Gallus gallus SERPINF1 (Serpin family F member 1)

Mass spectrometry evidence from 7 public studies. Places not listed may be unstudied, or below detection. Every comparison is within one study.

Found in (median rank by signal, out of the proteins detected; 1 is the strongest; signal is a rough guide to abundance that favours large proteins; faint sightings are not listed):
blood plasma	#70 of 410 (2 studies, 60 to 80)
liver	#2800 of 5300 (1 study)
bursa of Fabricius (Gallus gallus with Reticuloendotheliosis virus)	#3400 of 5600 (1 study)

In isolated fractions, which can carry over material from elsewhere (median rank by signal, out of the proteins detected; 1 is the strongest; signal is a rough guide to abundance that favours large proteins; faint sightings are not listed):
egg yolk, extracellular vesicles	#150 of 490 (1 study)
DT40 cells, chromatin	#580 of 4200 (1 study)

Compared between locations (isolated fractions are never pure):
migrasomes (collagen) vs cell body, in Gallus gallus embryo cells: 3.9-fold higher (n=3)